# Proteins detected in untreated Burkholderia sp. strain SRS-46 cells isolated from uranium-contaminated soil

Burkholderia sp. SRS-46 is a uranium-tolerant bacterium isolated from soil at a former nuclear weapons production site, and its genome groups it with Burkholderia multivorans. The cells were grown for one day in a minimal medium with a little yeast extract and no uranium, serving as the unexposed reference in a study of uranium stress. Whole-cell lysates were analysed by label-free shotgun mass spectrometry.

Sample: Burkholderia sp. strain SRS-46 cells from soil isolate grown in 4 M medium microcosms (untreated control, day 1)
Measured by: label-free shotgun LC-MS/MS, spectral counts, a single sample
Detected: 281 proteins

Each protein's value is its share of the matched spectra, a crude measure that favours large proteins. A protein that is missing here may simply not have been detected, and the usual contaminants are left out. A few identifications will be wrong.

Chaperonin GroEL 2 (groEL2): 10%; Elongation factor Tu (tuf1): 5.6%; DNA-binding protein HU-alpha (hupA): 3.3%; Chaperone protein DnaK (dnaK): 3.2%; Elongation factor G 1 (fusA1): 3.1%; ATP synthase subunit beta (atpD): 3%; DNA-directed RNA polymerase subunit beta' (rpoC): 2.9%; DNA-directed RNA polymerase subunit beta (rpoB): 2.8%; ATP synthase subunit alpha (atpA): 2.5%; Malate dehydrogenase (mdh): 2.2%; Small ribosomal subunit protein uS3 (rpsC): 1.5%; Translation initiation factor IF-2 (infB): 1.4%; Small ribosomal subunit protein uS9 (rpsI): 1.3%; Co-chaperonin GroES (groES): 1.3%; Small ribosomal subunit protein uS2 (rpsB): 1.3%; Large ribosomal subunit protein uL10 (rplJ): 1.3%; Large ribosomal subunit protein uL6 (rplF): 1.2%; Small ribosomal subunit protein uS7 (rpsG): 1.1%; Large ribosomal subunit protein uL2 (rplB): 1.1%; Succinate--CoA ligase [ADP-forming] subunit beta (sucC): 1.1%; Small ribosomal subunit protein uS5 (rpsE): 1%; Large ribosomal subunit protein uL1 (rplA): 1%; Polyribonucleotide nucleotidyltransferase (pnp): 1%; Trigger factor (tig): 0.96%; DNA-directed RNA polymerase subunit alpha (rpoA): 0.94%; Ketol-acid reductoisomerase (NADP(+)) (ilvC): 0.9%; Large ribosomal subunit protein uL4 (rplD): 0.87%; Large ribosomal subunit protein bL12 (rplL): 0.87%.
50S ribosomal protein L5 (rplE): 0.87%; Small ribosomal subunit protein uS4 (rpsD): 0.82%; Probable cytosol aminopeptidase (pepA): 0.8%; Protein translocase subunit SecA (secA): 0.76%; Small ribosomal subunit protein bS16 (rpsP): 0.71%; Elongation factor Ts (tsf): 0.71%; Small ribosomal subunit protein uS8 (rpsH): 0.66%; Enolase (eno): 0.66%; 50S ribosomal protein L11 (rplK): 0.63%; Glycerol kinase (glpK): 0.63%; Chaperonin GroEL 1 (groEL1): 0.61%; Large ribosomal subunit protein uL13 (rplM): 0.6%; Large ribosomal subunit protein bL9 (rplI): 0.58%; Large ribosomal subunit protein uL3 (rplC): 0.57%; Large ribosomal subunit protein uL14 (rplN): 0.56%; ATP-dependent Clp protease proteolytic subunit (clpP): 0.51%; ATP synthase epsilon chain (atpC): 0.51%; RNA-binding protein Hfq (hfq): 0.51%; Large ribosomal subunit protein uL23 (rplW): 0.5%; Argininosuccinate synthase (argG): 0.49%; Large ribosomal subunit protein uL22 (rplV): 0.48%; ATP synthase subunit b (atpF): 0.48%; Large ribosomal subunit protein bL28 (rpmB): 0.46%; Small ribosomal subunit protein uS11 (rpsK): 0.46%; Adenosylhomocysteinase (ahcY): 0.45%; Alanine--tRNA ligase (alaS): 0.45%; Aspartate--tRNA(Asp/Asn) ligase (aspS): 0.43%; Catalase-peroxidase 1 (katG1): 0.42%.
Phosphoenolpyruvate carboxylase (ppc): 0.42%; Small ribosomal subunit protein uS10 (rpsJ): 0.41%; Small ribosomal subunit protein uS15 (rpsO): 0.4%; Small ribosomal subunit protein bS18 (rpsR): 0.38%; Small ribosomal subunit protein bS6 (rpsF): 0.37%; ATP synthase gamma chain (atpG): 0.36%; Chaperone protein HtpG (htpG): 0.36%; Large ribosomal subunit protein uL18 (rplR): 0.36%; Arginine biosynthesis bifunctional protein ArgJ (argJ): 0.35%; 2,3,4,5-tetrahydropyridine-2,6-dicarboxylate N-succinyltransferase (dapD): 0.35%; 50S ribosomal protein L16 (rplP): 0.34%; Nucleoside diphosphate kinase (ndk): 0.33%; Phosphoribosylformylglycinamidine cyclo-ligase (purM): 0.33%; ATP-dependent protease ATPase subunit HslU (hslU): 0.32%; Large ribosomal subunit protein bL25 (rplY): 0.3%; CTP synthase (pyrG): 0.3%; Small ribosomal subunit protein uS12 (rpsL): 0.3%; Large ribosomal subunit protein bL31B (rpmE2): 0.29%; 30S ribosomal protein S21 1 (rpsU1): 0.29%; Fructose-1,6-bisphosphatase class 1 (fbp): 0.27%; 3-isopropylmalate dehydrogenase (leuB): 0.27%; Large ribosomal subunit protein uL15 (rplO): 0.27%; Lysine--tRNA ligase (lysS): 0.26%; Acetylglutamate kinase (argB): 0.26%; Ribosome-recycling factor (frr): 0.26%; ATP-dependent Clp protease ATP-binding subunit ClpX (clpX): 0.25%; Adenylosuccinate synthetase 1 (purA1): 0.25%; Uridylate kinase (pyrH): 0.24%.
Small ribosomal subunit protein uS19 (rpsS): 0.24%; Bifunctional purine biosynthesis protein PurH (purH): 0.24%; Phenylalanine--tRNA ligase beta subunit (pheT): 0.23%; 2-isopropylmalate synthase (leuA): 0.23%; 6,7-dimethyl-8-ribityllumazine synthase (ribH): 0.23%; ATP synthase subunit delta (atpH): 0.22%; Large ribosomal subunit protein bL20 (rplT): 0.22%; Arginine--tRNA ligase (argS): 0.22%; 1-deoxy-D-xylulose-5-phosphate synthase (dxs): 0.22%; Large ribosomal subunit protein uL24 (rplX): 0.22%; Leucine--tRNA ligase (leuS): 0.21%; Adenylate kinase (adk): 0.2%; Small ribosomal subunit protein uS14 (rpsN): 0.2%; GMP synthase [glutamine-hydrolyzing] (guaA): 0.2%; S-adenosylmethionine synthase (metK): 0.2%; Acetyl-coenzyme A synthetase (acsA): 0.2%; Transaldolase (tal): 0.2%; Acetyl-coenzyme A carboxylase carboxyl transferase subunit alpha (accA): 0.2%; 1-(5-phosphoribosyl)-5-[(5-phosphoribosylamino)methylideneamino] imidazole-4-carboxamide isomerase (hisA): 0.19%; Glutamyl-tRNA(Gln) amidotransferase subunit A (gatA): 0.19%; Elongation factor P (efp): 0.18%; Aspartyl/glutamyl-tRNA(Asn/Gln) amidotransferase subunit B (gatB): 0.18%; Protein-export protein SecB (secB): 0.18%; Proline--tRNA ligase (proS): 0.18%; Serine hydroxymethyltransferase 1 (glyA1): 0.18%; Acyl carrier protein (acpP): 0.18%; Large ribosomal subunit protein bL33 (rpmG): 0.18%; Tryptophan synthase alpha chain (trpA): 0.18%.
Small ribosomal subunit protein uS17 (rpsQ): 0.18%; Large ribosomal subunit protein bL27 (rpmA): 0.18%; NADH-quinone oxidoreductase subunit C (nuoC): 0.18%; GTPase Obg (obg): 0.17%; Small ribosomal subunit protein uS13 (rpsM): 0.17%; Small ribosomal subunit protein bS20 (rpsT): 0.16%; Isoleucine--tRNA ligase (ileS): 0.16%; Phosphopantetheine adenylyltransferase (coaD): 0.16%; Glucose-6-phosphate isomerase (pgi): 0.14%; Large ribosomal subunit protein bL35 (rpmI): 0.14%; Chromosome partition protein Smc (smc): 0.14%; NADH-quinone oxidoreductase subunit D (nuoD): 0.14%; Argininosuccinate lyase (argH): 0.13%; Valine--tRNA ligase (valS): 0.13%; Histidine--tRNA ligase (hisS): 0.13%; Threonine--tRNA ligase (thrS): 0.13%; Imidazoleglycerol-phosphate dehydratase (hisB): 0.13%; ADP-L-glycero-D-manno-heptose-6-epimerase (hldD): 0.13%; L-threonine dehydratase biosynthetic IlvA (ilvA): 0.12%; Methionine--tRNA ligase (metG): 0.12%; 2,3-bisphosphoglycerate-dependent phosphoglycerate mutase (gpmA): 0.12%; UDP-N-acetylmuramate--L-alanine ligase (murC): 0.12%; Nucleotide-binding protein BamMC406_2474 (BamMC406_2474): 0.11%; Thiol:disulfide interchange protein DsbA (dsbA): 0.11%; Tyrosine--tRNA ligase (tyrS): 0.11%; Acetyl-coenzyme A carboxylase carboxyl transferase subunit beta (accD): 0.11%; Phosphatidylserine decarboxylase proenzyme (psd): 0.11%; Translation initiation factor IF-1 1 (infA1): 0.11%.
D-alanine--D-alanine ligase (ddl): 0.1%; Large ribosomal subunit protein uL29 (rpmC): 0.1%; 3-isopropylmalate dehydratase small subunit (leuD): 0.1%; Ribose-5-phosphate isomerase A (rpiA): 0.097%; 3-phosphoshikimate 1-carboxyvinyltransferase (aroA): 0.097%; Phenylalanine--tRNA ligase alpha subunit (pheS): 0.097%; Large ribosomal subunit protein bL21 (rplU): 0.097%; Ornithine carbamoyltransferase (arcB): 0.092%; 3-hydroxyacyl-[acyl-carrier-protein] dehydratase FabZ (fabZ): 0.092%; Chaperone SurA (surA): 0.092%; Bifunctional protein glk (glk): 0.092%; ATP synthase subunit alpha 1 (atpA1): 0.088%; Putative glutamate--cysteine ligase 2 (Bcen2424_0069): 0.088%; Dihydroxy-acid dehydratase 2 (ilvD2): 0.088%; Protein RecA (recA): 0.088%; 2-dehydro-3-deoxyphosphooctonate aldolase (kdsA): 0.088%; ATP phosphoribosyltransferase (hisG): 0.088%; 2-C-methyl-D-erythritol 2,4-cyclodiphosphate synthase (ispF): 0.088%; Protein GrpE (grpE): 0.078%; Ribose-phosphate pyrophosphokinase (prs): 0.078%; Phosphoribosyl-ATP pyrophosphatase (hisE): 0.078%; Tol-Pal system protein TolB (tolB): 0.073%; N-succinylarginine dihydrolase (astB): 0.073%; Serine--tRNA ligase (serS): 0.073%; Histidinol dehydrogenase (hisD): 0.073%; Transcription antitermination protein NusB (nusB): 0.068%; Membrane protein insertase YidC (yidC): 0.068%; Selenide, water dikinase (selD): 0.068%.
Nucleotide-binding protein BTH_I0730 (BTH_I0730): 0.068%; 3-isopropylmalate dehydratase large subunit (leuC): 0.068%; Putative pterin-4-alpha-carbinolamine dehydratase (Bcen2424_0077): 0.063%; Glutamate-1-semialdehyde 2,1-aminomutase (hemL): 0.063%; Enoyl-[acyl-carrier-protein] reductase [NADH] (fabV): 0.063%; Elongation factor 4 (lepA): 0.058%; Aspartate carbamoyltransferase catalytic subunit (pyrB): 0.058%; Cyanate hydratase (cynS): 0.058%; NADH-quinone oxidoreductase subunit B 1 (nuoB1): 0.058%; Ubiquinone/menaquinone biosynthesis C-methyltransferase UbiE (ubiE): 0.058%; Peptide chain release factor 2 (prfB): 0.058%; Glutamate--tRNA ligase (gltX): 0.058%; Imidazole glycerol phosphate synthase subunit HisF (hisF): 0.054%; Uroporphyrinogen decarboxylase (hemE): 0.054%; 3-dehydroquinate synthase (aroB): 0.054%; Protease HtpX homolog (htpX): 0.054%; Large ribosomal subunit protein bL34 (rpmH): 0.054%; DNA-directed RNA polymerase subunit omega (rpoZ): 0.054%; Glycine dehydrogenase (decarboxylating) (gcvP): 0.049%; HPr kinase/phosphorylase (hprK): 0.049%; 4-hydroxy-tetrahydrodipicolinate reductase (dapB): 0.049%; Transcriptional regulator MraZ (mraZ): 0.049%; 3-demethoxyubiquinol 3-hydroxylase (coq7): 0.044%; Ribosome maturation factor RimP (rimP): 0.044%; GTPase Der (der): 0.044%; Iron-sulfur cluster assembly protein CyaY (cyaY): 0.044%; Lipid-A-disaccharide synthase (lpxB): 0.044%; DNA mismatch repair protein MutS (mutS): 0.044%.
Methionine import ATP-binding protein MetN 1 (metN1): 0.044%; Oxygen-dependent coproporphyrinogen-III oxidase (hemF): 0.039%; Outer membrane protein assembly factor BamB (bamB): 0.039%; Ribosome-binding factor A (rbfA): 0.039%; Peptide methionine sulfoxide reductase MsrB (msrB): 0.039%; Chorismate synthase (aroC): 0.039%; Bifunctional protein FolD (folD): 0.039%; Pyrimidine/purine nucleoside phosphorylase (ppnP): 0.039%; Nucleotide-binding protein BURPS1106A_0593 (BURPS1106A_0593): 0.039%; GTP cyclohydrolase-2 (ribA): 0.034%; Phosphoenolpyruvate carboxykinase [GTP] (pckG): 0.034%; Probable potassium transport system protein Kup (kup): 0.034%; Homogentisate 1,2-dioxygenase (hmgA): 0.034%; Putative pre-16S rRNA nuclease (Bmul_2523): 0.034%; NAD kinase (nadK): 0.034%; Acetoacetate decarboxylase (adc): 0.034%; 23S rRNA (uracil(1939)-C(5))-methyltransferase RlmD (rlmD): 0.034%; Acyl-[acyl-carrier-protein]--UDP-N-acetylglucosamine O-acyltransferase (lpxA): 0.034%; Cytidylate kinase (cmk): 0.029%; Putative 4-hydroxy-4-methyl-2-oxoglutarate aldolase (Bmul_1223): 0.029%; Uracil phosphoribosyltransferase (upp): 0.029%; Pantothenate synthetase (panC): 0.029%; Catalase-peroxidase (katG): 0.029%; Probable transcriptional regulatory protein Bamb_2332 (Bamb_2332): 0.029%; sn-glycerol-3-phosphate import ATP-binding protein UgpC (ugpC): 0.029%; NADPH-dependent 7-cyano-7-deazaguanine reductase (queF): 0.029%; Chaperone protein DnaJ (dnaJ): 0.029%; D-(-)-3-hydroxybutyrate oligomer hydrolase (Bamb_0719): 0.029%.
NH(3)-dependent NAD(+) synthetase (nadE): 0.029%; Ubiquinone biosynthesis O-methyltransferase (ubiG): 0.029%; Sec-independent protein translocase protein TatA (tatA): 0.029%; Putative iron-sulfur cluster insertion protein ErpA 1 (erpA1): 0.024%; Elongation factor G 2 (fusA2): 0.024%; N-succinylglutamate 5-semialdehyde dehydrogenase (astD): 0.024%; Protein-glutamate methylesterase/protein-glutamine glutaminase 1 (cheB1): 0.024%; Probable GTP-binding protein EngB (engB): 0.024%; ATP phosphoribosyltransferase regulatory subunit (hisZ): 0.024%; 4-diphosphocytidyl-2-C-methyl-D-erythritol kinase (ispE): 0.024%; Ribonuclease PH (rph): 0.024%; UPF0145 protein Bcenmc03_5217 (Bcenmc03_5217): 0.024%; tRNA N6-adenosine threonylcarbamoyltransferase (tsaD): 0.024%; Integration host factor subunit beta (ihfB): 0.024%; Beta-ketoacyl-[acyl-carrier-protein] synthase III (fabH): 0.024%; Bifunctional protein GlmU (glmU): 0.024%; Integration host factor subunit alpha (ihfA): 0.024%; Gamma-glutamyl phosphate reductase (proA): 0.024%; Formate-dependent phosphoribosylglycinamide formyltransferase (purT): 0.024%; Cysteine--tRNA ligase 2 (cysS2): 0.024%; Probable protein kinase UbiB (ubiB): 0.024%; Pyridoxine 5'-phosphate synthase (pdxJ): 0.019%; Heat-inducible transcription repressor HrcA (hrcA): 0.019%; tRNA uridine 5-carboxymethylaminomethyl modification enzyme MnmG (mnmG): 0.019%; Non-hemolytic phospholipase C (plcN): 0.019%; Glutamate 5-kinase (proB): 0.019%; Putative phosphoenolpyruvate synthase regulatory protein (Bmul_1273): 0.019%; Indole-3-glycerol phosphate synthase (trpC): 0.019%.
UvrABC system protein C (uvrC): 0.019%; UPF0301 protein BceJ2315_30870 (BceJ2315_30870): 0.019%; DNA ligase (ligA): 0.019%; Guanylate kinase (gmk): 0.019%; UDP-3-O-acylglucosamine N-acyltransferase (lpxD): 0.019%; Acylphosphatase (acyP): 0.019%; tRNA-2-methylthio-N(6)-dimethylallyladenosine synthase (miaB): 0.019%; Probable septum site-determining protein MinC (minC): 0.019%; Cell division topological specificity factor (minE): 0.019%; UDP-N-acetylmuramoylalanine--D-glutamate ligase (murD): 0.019%; UDP-N-acetylglucosamine--N-acetylmuramyl-(pentapeptide) pyrophosphoryl-undecaprenol N-acetylglucosamine transferase (murG): 0.019%; Dihydroorotate dehydrogenase (quinone) (pyrD): 0.019%; Aminomethyltransferase (gcvT): 0.019%; Deoxyuridine 5'-triphosphate nucleotidohydrolase (dut): 0.015%; 1-deoxy-D-xylulose 5-phosphate reductoisomerase (dxr): 0.015%; UPF0502 protein Bcep18194_B0081 (Bcep18194_B0081): 0.015%; 3-octaprenyl-4-hydroxybenzoate carboxy-lyase (ubiD): 0.015%; NADH-quinone oxidoreductase subunit I (nuoI): 0.015%; LexA repressor (lexA): 0.015%; Porphobilinogen deaminase (hemC): 0.015%; dCTP deaminase (dcd): 0.015%; Dictomallein (dtmL): 0.015%; Error-prone DNA polymerase (dnaE2): 0.015%; Peptide deformylase 1 (def1): 0.015%; Succinyl-diaminopimelate desuccinylase (dapE): 0.015%; ATP-dependent Clp protease adapter protein ClpS (clpS): 0.015%; Alanine racemase (alr): 0.015%; Chaperone protein HscA homolog (hscA): 0.015%.
LPS-assembly protein LptD (lptD): 0.015%.

GroEL 2 and elongation factor Tu are the most abundant proteins, with DnaK, elongation factor G, ATP synthase and both large RNA polymerase subunits also near the top alongside many ribosomal proteins. Identifications came from a public database of related Burkholderia species, so names correspond to homologues, about half of them from B. ambifaria and B. cenocepacia, rather than to this strain's own annotated genes.